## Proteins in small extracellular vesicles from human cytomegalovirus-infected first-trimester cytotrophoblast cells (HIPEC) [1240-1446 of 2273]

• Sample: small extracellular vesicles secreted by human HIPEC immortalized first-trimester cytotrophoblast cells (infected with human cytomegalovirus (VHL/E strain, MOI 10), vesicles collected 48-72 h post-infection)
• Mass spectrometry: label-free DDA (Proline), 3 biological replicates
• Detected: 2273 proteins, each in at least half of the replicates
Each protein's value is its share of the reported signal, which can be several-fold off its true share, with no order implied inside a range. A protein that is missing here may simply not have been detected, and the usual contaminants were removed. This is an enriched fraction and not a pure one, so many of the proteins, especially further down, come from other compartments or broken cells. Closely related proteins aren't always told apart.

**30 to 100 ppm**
symbol	protein_name	matched_species	annotated_in
ACACA	Acetyl-CoA carboxylase 1	Homo sapiens	cytoplasm and cytosol
ACAT1	Acetyl-CoA acetyltransferase, mitochondrial	Homo sapiens	mitochondrion
ACOT9	Acyl-coenzyme A thioesterase 9, mitochondrial	Homo sapiens	mitochondrion
ACP2	Lysosomal acid phosphatase	Homo sapiens	lysosome
ACTR10	Actin-related protein 10	Homo sapiens	cytoplasm and cytoskeleton
ADGRG1	Adhesion G-protein coupled receptor G1	Homo sapiens	cell membrane and secreted
AIMP2	Aminoacyl tRNA synthase complex-interacting multifunctional protein 2	Homo sapiens	cytoplasm and cytosol
AK2	Adenylate kinase 2, mitochondrial	Homo sapiens	mitochondrion
ALDH18A1	Delta-1-pyrroline-5-carboxylate synthase	Homo sapiens	mitochondrion
ALDOC	Fructose-bisphosphate aldolase C	Homo sapiens	
AP1M1	AP-1 complex subunit mu-1	Homo sapiens	Golgi and cytoplasmic vesicle
APEH	Acylamino-acid-releasing enzyme	Homo sapiens	cytoplasm
ARF5	ADP-ribosylation factor 5	Homo sapiens	Golgi and cytoplasm
ARL1	ADP-ribosylation factor-like protein 1	Homo sapiens	Golgi and membrane
ATP2B3	Plasma membrane calcium-transporting ATPase 3	Homo sapiens	cell membrane and presynaptic cell membrane
BCO1	Beta,beta-carotene 15,15'-dioxygenase	Homo sapiens	cytoplasm and cytosol
BPNT1	3'(2'),5'-bisphosphate nucleotidase 1	Homo sapiens	
BZW2	Basic leucine zipper and W2 domain-containing protein 2	Homo sapiens	
CAB39L	Calcium-binding protein 39-like	Homo sapiens	
CAMK2D	Calcium/calmodulin-dependent protein kinase type II subunit delta	Homo sapiens	cell membrane and sarcolemma
CAPRIN1	Caprin-1	Homo sapiens	cytoplasm and cytoplasmic ribonucleoprotein granule
CBX5	Chromobox protein homolog 5	Homo sapiens	nucleus and chromosome
CCDC6	Coiled-coil domain-containing protein 6	Homo sapiens	cytoplasm and cytoskeleton
CDC37	Hsp90 co-chaperone Cdc37	Homo sapiens	cytoplasm
CDH11	Cadherin-11	Homo sapiens	cell membrane
CDH2	Cadherin-2	Homo sapiens	cell membrane and sarcolemma
CDIPT	CDP-diacylglycerol--inositol 3-phosphatidyltransferase	Homo sapiens	endoplasmic reticulum and cell membrane
CDK6	Cyclin-dependent kinase 6	Homo sapiens	cytoplasm and nucleus
CELF2	CUGBP Elav-like family member 2	Homo sapiens	nucleus and cytoplasm
CERS2	Ceramide synthase 2	Homo sapiens	endoplasmic reticulum
CLPTM1	Putative lipid scramblase CLPTM1	Homo sapiens	membrane
CM	capsid maturation protease	Human betaherpesvirus 5	
CNPY2	Protein canopy homolog 2	Homo sapiens	endoplasmic reticulum
COL6A3	Collagen alpha-3(VI) chain	Homo sapiens	secreted and extracellular space
COPE	Coatomer subunit epsilon	Homo sapiens	cytoplasm and Golgi
CORO6	Coronin-6	Homo sapiens	
CPSF7	Cleavage and polyadenylation specificity factor subunit 7	Homo sapiens	nucleus and cytoplasm
CRB2	Protein crumbs homolog 2	Homo sapiens	apical cell membrane and cytoplasm
CRK	Adapter molecule crk	Homo sapiens	cytoplasm and cell membrane
CRYZ	Quinone oxidoreductase	Homo sapiens	cytoplasm
CSNK1G3	Casein kinase I isoform gamma-3	Homo sapiens	cytoplasm
CSRP2	Cysteine and glycine-rich protein 2	Homo sapiens	nucleus
CT1	capsid triplex subunit 1	Human betaherpesvirus 5	
CTBP2	C-terminal-binding protein 2	Homo sapiens	nucleus and synapse
CYP20A1	Cytochrome P450 20A1	Homo sapiens	membrane
DDR2	Discoidin domain-containing receptor 2	Homo sapiens	cell membrane
EDF1	Endothelial differentiation-related factor 1	Homo sapiens	cytoplasm and nucleus
EIF2B1	Translation initiation factor eIF2B subunit alpha	Homo sapiens	cytoplasm and cytosol
EMC2	ER membrane protein complex subunit 2	Homo sapiens	endoplasmic reticulum
EPB41	Protein 4.1	Homo sapiens	
EPN2	Epsin-2	Homo sapiens	cytoplasm and cytoplasmic vesicle
EPS15	Epidermal growth factor receptor substrate 15	Homo sapiens	cytoplasm and cell membrane
ERLIN2	Erlin-2	Homo sapiens	endoplasmic reticulum
EVA1B	Protein eva-1 homolog B	Homo sapiens	membrane
EWSR1	RNA-binding protein EWS	Homo sapiens	nucleus and cytoplasm
FAF2	FAS-associated factor 2	Homo sapiens	cytoplasm and lipid droplet
FAM120A	Constitutive coactivator of PPAR-gamma-like protein 1	Homo sapiens	cytoplasm and cell membrane
FARSB	Phenylalanine--tRNA ligase beta subunit	Homo sapiens	cytoplasm
FBLL1	RNA 2'-O-methyltransferase FBLL1	Homo sapiens	nucleus and nucleolus
FDPS	Farnesyl pyrophosphate synthase	Homo sapiens	cytoplasm
FKBP11	Peptidyl-prolyl cis-trans isomerase FKBP11	Homo sapiens	membrane
FLII	Protein flightless-1 homolog	Homo sapiens	nucleus and cytoplasm
FMNL3	Formin-like protein 3	Homo sapiens	cytoplasm and cell membrane
FNBP1L	Formin-binding protein 1-like	Homo sapiens	cytoplasm and cytoskeleton
FNTA	Protein farnesyltransferase/geranylgeranyltransferase type-1 subunit alpha	Homo sapiens	
FTH1	Ferritin heavy chain	Homo sapiens	cytoplasm and lysosome
FUS	RNA-binding protein FUS	Homo sapiens	nucleus
GALE	UDP-glucose 4-epimerase	Homo sapiens	
GCLM	Glutamate--cysteine ligase regulatory subunit	Homo sapiens	
GLO1	Lactoylglutathione lyase	Homo sapiens	
GLOD4	Glyoxalase domain-containing protein 4	Homo sapiens	mitochondrion
GMPPB	Mannose-1-phosphate guanylyltransferase catalytic subunit beta	Homo sapiens	cytoplasm
GNA14	Guanine nucleotide-binding protein subunit alpha-14	Homo sapiens	
GNPDA2	Glucosamine-6-phosphate deaminase 2	Homo sapiens	cytoplasm
GOT1	Aspartate aminotransferase, cytoplasmic	Homo sapiens	cytoplasm
H2AC4	Histone H2A type 1-B/E	Homo sapiens	nucleus and chromosome
H3C15	Histone H3.2	Homo sapiens	nucleus and chromosome
HACD3	Very-long-chain (3R)-3-hydroxyacyl-CoA dehydratase 3	Homo sapiens	endoplasmic reticulum
HAS2	Hyaluronan synthase 2	Homo sapiens	cell membrane and endoplasmic reticulum
HMOX2	Heme oxygenase 2	Homo sapiens	microsome membrane and endoplasmic reticulum
HRAS	GTPase HRas	Homo sapiens	cell membrane and Golgi
HSPA12A	Heat shock 70 kDa protein 12A	Homo sapiens	cytoplasm and nucleus
HSPA4L	Heat shock 70 kDa protein 4L	Homo sapiens	cytoplasm and nucleus
HYCC1	Hyccin	Homo sapiens	cytoplasm and cytosol
IFT81	Intraflagellar transport protein 81 homolog	Homo sapiens	cell projection and cilium
IGSF3	Immunoglobulin superfamily member 3	Homo sapiens	membrane
INSR	Insulin receptor	Homo sapiens	cell membrane and late endosome
IPO11	Importin-11	Homo sapiens	cytoplasm and nucleus
IQGAP2	Ras GTPase-activating-like protein IQGAP2	Homo sapiens	
JAK1	Tyrosine-protein kinase JAK1	Homo sapiens	endomembrane system
KIF3B	Kinesin-like protein KIF3B	Homo sapiens	cytoplasm and cytoskeleton
KRT19	Keratin, type I cytoskeletal 19	Homo sapiens	
LAMA5	Laminin subunit alpha-5	Homo sapiens	secreted and extracellular space
LAMC1	Laminin subunit gamma-1	Homo sapiens	secreted and extracellular space
LARP1	La-related protein 1	Homo sapiens	cytoplasm and cytoplasmic granule
LEMD2	LEM domain-containing protein 2	Homo sapiens	nucleus and cytoplasm
LGALS1	Galectin-1	Homo sapiens	secreted and extracellular space
LMAN1	Protein ERGIC-53	Homo sapiens	endoplasmic reticulum and Golgi
LOXL2	Lysyl oxidase homolog 2	Homo sapiens	secreted and extracellular space
LYN	Tyrosine-protein kinase Lyn	Homo sapiens	cell membrane and nucleus
LZIC	Protein LZIC	Homo sapiens	
MAGED2	Melanoma-associated antigen D2	Homo sapiens	
MANF	Mesencephalic astrocyte-derived neurotrophic factor	Homo sapiens	secreted and endoplasmic reticulum
MAP4K4	Mitogen-activated protein kinase kinase kinase kinase 4	Homo sapiens	cytoplasm
MAPK14	Mitogen-activated protein kinase 14	Homo sapiens	cytoplasm and nucleus
MARK2	Serine/threonine-protein kinase MARK2	Homo sapiens	cell membrane and cytoplasm
MINDY3	Ubiquitin carboxyl-terminal hydrolase MINDY-3	Homo sapiens	nucleus
MPDZ	Multiple PDZ domain protein	Homo sapiens	cell membrane and apical cell membrane
MPP5	MAGUK p55 subfamily member 5	Homo sapiens	
MTCH2	Mitochondrial carrier homolog 2	Homo sapiens	mitochondrion
MTREX	Exosome RNA helicase MTR4	Homo sapiens	nucleus and nucleoplasm
MYH11	Myosin-11	Homo sapiens	melanosome
MYLK	Myosin light chain kinase, smooth muscle	Homo sapiens	cytoplasm and cell projection
MYO10	Unconventional myosin-X	Homo sapiens	cytoplasm and cytosol
MYO5A	Unconventional myosin-Va	Homo sapiens	
NAGK	N-acetyl-D-glucosamine kinase	Homo sapiens	
NASP	Nuclear autoantigenic sperm protein	Homo sapiens	cytoplasm and nucleus
NAT10	RNA cytidine acetyltransferase	Homo sapiens	nucleus and nucleolus
NECTIN2	Nectin-2	Homo sapiens	cell membrane
NHLRC2	NHL repeat-containing protein 2	Homo sapiens	cytoplasm and cytosol
NID2	Nidogen-2	Homo sapiens	secreted and extracellular space
NME1	Nucleoside diphosphate kinase A	Homo sapiens	cytoplasm and nucleus
NRP2	Neuropilin-2	Homo sapiens	membrane and secreted
NUCB1	Nucleobindin-1	Homo sapiens	Golgi and cytoplasm
NUP155	Nuclear pore complex protein Nup155	Homo sapiens	nucleus and nuclear pore complex
OAT	Ornithine aminotransferase, mitochondrial	Homo sapiens	mitochondrion
OXCT1	Succinyl-CoA:3-ketoacid coenzyme A transferase 1, mitochondrial	Homo sapiens	mitochondrion
OXSR1	Serine/threonine-protein kinase OSR1	Homo sapiens	cytoplasm
PAK2	Serine/threonine-protein kinase PAK 2	Homo sapiens	cytoplasm and nucleus
PAK6	Serine/threonine-protein kinase PAK 6	Homo sapiens	cytoplasm and nucleus
PARVA	Alpha-parvin	Homo sapiens	cell junction and focal adhesion
PCMT1	Protein-L-isoaspartate(D-aspartate) O-methyltransferase	Homo sapiens	cytoplasm and cytosol
PDCD10	Programmed cell death protein 10	Homo sapiens	cytoplasm and Golgi
PDHA1	Pyruvate dehydrogenase E1 component subunit alpha, somatic form, mitochondrial	Homo sapiens	mitochondrion
PDS5A	Sister chromatid cohesion protein PDS5 homolog A	Homo sapiens	nucleus
PFAS	Phosphoribosylformylglycinamidine synthase	Homo sapiens	cytoplasm
PI4K2A	Phosphatidylinositol 4-kinase type 2-alpha	Homo sapiens	Golgi and membrane raft
PLAA	Phospholipase A-2-activating protein	Homo sapiens	nucleus and cytoplasm
PPIH	Peptidyl-prolyl cis-trans isomerase H	Homo sapiens	nucleus and cytoplasm
PPM1A	Protein phosphatase 1A	Homo sapiens	nucleus and cytoplasm
PPM1G	Protein phosphatase 1G	Homo sapiens	cytoplasm and membrane
PPP1CC	Serine/threonine-protein phosphatase PP1-gamma catalytic subunit	Homo sapiens	cytoplasm and nucleus
PRDX3	Thioredoxin-dependent peroxide reductase, mitochondrial	Homo sapiens	mitochondrion and cytoplasm
PRH1	Salivary acidic proline-rich phosphoprotein 1/2	Homo sapiens	secreted
PRKAG1	5'-AMP-activated protein kinase subunit gamma-1	Homo sapiens	
PSMD5	26S proteasome non-ATPase regulatory subunit 5	Homo sapiens	
PTGFRN	Prostaglandin F2 receptor negative regulator	Homo sapiens	endoplasmic reticulum and Golgi
PTP4A1	Protein tyrosine phosphatase type IVA 1	Homo sapiens	cell membrane and early endosome
QDPR	Dihydropteridine reductase	Homo sapiens	
RAB27B	Ras-related protein Rab-27B	Homo sapiens	membrane and late endosome
RAB31	Ras-related protein Rab-31	Homo sapiens	Golgi and early endosome
RAB3A	Ras-related protein Rab-3A	Homo sapiens	cytoplasm and cytosol
RBMX	RNA-binding motif protein, X chromosome	Homo sapiens	nucleus
RCC1	Regulator of chromosome condensation	Homo sapiens	nucleus and chromosome
RNPEP	Aminopeptidase B	Homo sapiens	secreted
RPS6KA3	Ribosomal protein S6 kinase alpha-3	Homo sapiens	nucleus and cytoplasm
RSPRY1	RING finger and SPRY domain-containing protein 1	Homo sapiens	secreted
S100A4	Protein S100-A4	Homo sapiens	secreted and nucleus
SCFD1	Sec1 family domain-containing protein 1	Homo sapiens	cytoplasm and endoplasmic reticulum
SDC1	Syndecan-1	Homo sapiens	membrane and secreted
SDHA	Succinate dehydrogenase [ubiquinone] flavoprotein subunit, mitochondrial	Homo sapiens	mitochondrion
SEPTIN8	Septin-8	Homo sapiens	cytoplasm and cytoskeleton
SF3A1	Splicing factor 3A subunit 1	Homo sapiens	nucleus
SGTA	Small glutamine-rich tetratricopeptide repeat-containing protein alpha	Homo sapiens	cytoplasm and nucleus
SH3BGRL3	SH3 domain-binding glutamic acid-rich-like protein 3	Homo sapiens	cytoplasm and cytosol
SHCBP1	SHC SH2 domain-binding protein 1	Homo sapiens	midbody and cytoplasm
SHMT1	Serine hydroxymethyltransferase, cytosolic	Homo sapiens	cytoplasm
SIGMAR1	Sigma non-opioid intracellular receptor 1	Homo sapiens	nucleus and cytoplasmic vesicle
SLC31A1	High affinity copper uptake protein 1	Homo sapiens	cell membrane and early endosome membrane
SLC44A2	Choline transporter-like protein 2	Homo sapiens	cell membrane and mitochondrion
SLC5A3	Sodium/myo-inositol cotransporter	Homo sapiens	apical cell membrane and basolateral cell membrane
SLC6A9	Sodium- and chloride-dependent glycine transporter 1	Homo sapiens	cell membrane
SMARCA5	SWI/SNF-related matrix-associated actin-dependent regulator of chromatin subfamily A member 5	Homo sapiens	nucleus and chromosome
SMC4	Structural maintenance of chromosomes protein 4	Homo sapiens	nucleus and cytoplasm
SMU1	WD40 repeat-containing protein SMU1	Homo sapiens	cytoplasm and nucleus
SNRNP70	U1 small nuclear ribonucleoprotein 70 kDa	Homo sapiens	nucleus and nucleoplasm
SNRPGP15	Putative small nuclear ribonucleoprotein G-like protein 15	Homo sapiens	nucleus
SPARC	SPARC	Homo sapiens	secreted and extracellular space
SRP68	Signal recognition particle subunit SRP68	Homo sapiens	cytoplasm and nucleus
SRPRA	Signal recognition particle receptor subunit alpha	Homo sapiens	endoplasmic reticulum
SRPRB	Signal recognition particle receptor subunit beta	Homo sapiens	endoplasmic reticulum
STAT1	Signal transducer and activator of transcription 1-alpha/beta	Homo sapiens	cytoplasm and nucleus
STEAP1	STEAP1 protein	Homo sapiens	endosome membrane and cell membrane
SUCLG1	Succinate--CoA ligase [ADP/GDP-forming] subunit alpha, mitochondrial	Homo sapiens	mitochondrion
SUCLG2	Succinate--CoA ligase [GDP-forming] subunit beta, mitochondrial	Homo sapiens	mitochondrion
SUPT5H	Transcription elongation factor SPT5	Homo sapiens	nucleus
TAX1BP3	Tax1-binding protein 3	Homo sapiens	cytoplasm and nucleus
TBCB	Tubulin-folding cofactor B	Homo sapiens	cytoplasm and cytoskeleton
THOP1	Thimet oligopeptidase	Homo sapiens	cytoplasm
THY1	Thy-1 membrane glycoprotein	Homo sapiens	cell membrane
TIAL1	Nucleolysin TIAR	Homo sapiens	nucleus and cytoplasm
TIMP3	Metalloproteinase inhibitor 3	Homo sapiens	secreted and extracellular space
TIPRL	TIP41-like protein	Homo sapiens	cytoplasm
TM9SF2	Transmembrane 9 superfamily member 2	Homo sapiens	endosome membrane and Golgi
TM9SF4	Transmembrane 9 superfamily member 4	Homo sapiens	membrane and Golgi
TMCO1	Calcium load-activated calcium channel	Homo sapiens	endoplasmic reticulum and Golgi
TNS2	Tensin-2	Homo sapiens	
TUBA1C	Tubulin alpha-1C chain	Homo sapiens	cytoplasm and cytoskeleton
TUBG1	Tubulin gamma-1 chain	Homo sapiens	cytoplasm and cytoskeleton
UAP1	UDP-N-acetylhexosamine pyrophosphorylase	Homo sapiens	cytoplasm and cytosol
UBA3	NEDD8-activating enzyme E1 catalytic subunit	Homo sapiens	
UFD1	Ubiquitin recognition factor in ER-associated degradation protein 1	Homo sapiens	nucleus and cytoplasm
UNC45A	Protein unc-45 homolog A	Homo sapiens	cytoplasm and perinuclear region
USO1	General vesicular transport factor p115	Homo sapiens	cytoplasm and cytosol
VAPB	Vesicle-associated membrane protein-associated protein B/C	Homo sapiens	endoplasmic reticulum
VPS26A	Vacuolar protein sorting-associated protein 26A	Homo sapiens	cytoplasm and endosome membrane
WASL	Actin nucleation-promoting factor WASL	Homo sapiens	cytoplasm and cytoskeleton